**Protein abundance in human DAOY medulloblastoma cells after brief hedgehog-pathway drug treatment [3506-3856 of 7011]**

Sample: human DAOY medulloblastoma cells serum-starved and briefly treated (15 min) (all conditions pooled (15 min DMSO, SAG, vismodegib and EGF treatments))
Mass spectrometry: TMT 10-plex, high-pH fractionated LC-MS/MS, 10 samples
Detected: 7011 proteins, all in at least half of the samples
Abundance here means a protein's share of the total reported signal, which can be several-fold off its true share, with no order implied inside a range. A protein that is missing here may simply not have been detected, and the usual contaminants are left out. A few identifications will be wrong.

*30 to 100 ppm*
ABT1
ACAD10
ACSL1
ACSS2
ACTBL2
AFAP1L2
AGAP3
AGPAT4
ALDH1A3
ANKS1A
ANO6
APOO
APP
APRT
ARAP3
ARHGAP12
ARHGAP35
ARMCX1
ASCC1
ASCC2
ATE1
ATG9A
ATRIP
ATXN1
ATXN3
B3GALT6
B3GAT3
BAZ1A
BBX
BCAR1
BCL7A
BLOC1S3
BLOC1S4
BPGM
BSDC1
BTAF1
C19orf25
C1orf198
CAMK2G
CAMSAP2
CAPZA2
CARMIL1
CAV2
CC2D1B
CCDC117
CCDC134
CCDC43
CCDC51
CCDC97
CCZ1B
CD33
CDK5RAP2
CDK7
CDKAL1
CENPA
CEP295
CFI
CHCHD2
CHMP7
CHUK
CIP2A
CISD3
CLGN
CLIP4
CLPB
CNOT11
CNRIP1
COA3
COG5
COX16
COX19
CPSF4
CPVL
CRABP2
CRLF3
CROCC
CRYBG3
CUL4A
CWF19L1
D2HGDH
DDA1
DDX10
DHRS7B
DHX40
DIAPH2
DMAC2
DMAC2L
DMD
DMXL1
DNAJA3
DST
EDEM3
EHMT1
EI24
EIPR1
ELMO1
ELP3
EMC8
EMG1
EMILIN1
EML3
EMSY
ENG
EPN1
EPS8
ERBIN
EVI5
EXOC3
EXT2
FADS2
FANCI
FARP1
FAS
FASTKD5
FLYWCH2
FRYL
FSD1
FUCA1
FXR2
FYCO1
GALK1
GATC
GCFC2
GCLC
GCLM
GFPT2
GIGYF1
GINS3
GLA
GMPPA
GOLGA5
GOPC
GPNMB
GSTT1
HDAC3
HDAC7
HECTD1
HPF1
HSF1
HSPA13
HTATIP2
HTT
ICA1
IDUA
IER3IP1
IFIT3
IFT122
IFT27
IGFBP5
IKBKG
INPP5K
INPPL1
INSR
INTS13
INTS5
INTS7
IQGAP2
IRF2
IRF3
ITGB4
ITPR3
KBTBD2
KCTD12
KIAA1143
KIF3B
KIFBP
KLC2
KLHL29
KMT2A
L3HYPDH
LARS2
LMO7
LPCAT3
LRRC17
LRRC57
LSM14B
LTN1
MAGED1
MAIP1
MAP7D3
MAPK8
MED10
MED23
MED29
MGAT1
MIDEAS
MIX23
MLLT1
MOB4
MON2
MPDZ
MRPL21
MRPL22
MRPL27
MRTFB
MTNAP1
MTPAP
MVD
MYLK
NAA16
NAGLU
NAT14
NCAPG2
NCOA2
NDUFA13
NDUFA9
NF2
NFATC4
NFIC
NFX1
NOL4L
NOP10
NSMCE1
NUDT16
NUP43
NUSAP1
NUTF2
ORC4
OSBPL8
OTUD7B
P3H3
PAIP2B
PAK4
PALS1
PAPSS2
PARP12
PARP4
PATL1
PCF11
PCGF2
PCNT
PDE4DIP
PEX5
PGGT1B
PHACTR2
PHF23
PHLDB1
PIH1D1
PIN4
PIP4P1
PLA2G4A
PLCB3
PLD1
PLEKHO2
PNPO
POLA2
POLR2D
PPP1R12C
PRKCB
PRKD1
PRPF39
PSMG1
PTDSS1
RABGAP1L
RABGGTA
RAI1
RARS2
RCL1
RCOR3
RDH13
REPS1
RFTN1
RFX1
RIMOC1
RNGTT
RPA3
RPF1
RPP38
RPP40
RPS19BP1
RPUSD2
RSBN1
RTN3
SAP30BP
SDE2
SEC23B
SERPINB2
SETD3
SETDB1
SH3BP5L
SLC12A9
SLC25A21
SLC2A1
SLC31A1
SMARCAD1
SMG6
SMG7
SMYD2
SNF8
SNX18
SNX8
SPATS2
SPCS1
SRA1
SRGAP2
STAM
STAT5A
STIM1
STRN
STX17
SULF2
SULT1A1
SUZ12
SYF2
SYK
SYPL1
TAP2
TARBP2
TBC1D17
TBC1D2
TCF25
TDRD7
TMED8
TMEM19
TMOD1
TMUB1
TPPP
TRAPPC12
TRAPPC3
TRIM32
TRIO
TRIOBP
TRMT11
TSC1
TSC22D1
TTPAL
UBAP1
UBE2Z
UBP1
UCHL3
USP16
USP19
VPS11
VPS37C
VWA8
WAPL
WASH3P
WDR19
WDR73
WDR75
WLS
YEATS2
ZC3H11A
ZC3H8
ZFAND3
ZFP91
ZFYVE1
ZHX2
ZNF148
ZNF800
ZWILCH